## NCU09403 – NmrA family protein in Neurospora crassa [Q7S289]

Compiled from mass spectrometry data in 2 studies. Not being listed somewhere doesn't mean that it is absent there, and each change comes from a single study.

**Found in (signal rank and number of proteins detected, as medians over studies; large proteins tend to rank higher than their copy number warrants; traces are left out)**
- conidia [#760 of 3600 (1 study)]
- cultured cells [#1400 of 3600 (1 study)]
- mycelium [#1900 of 3600 (1 study)]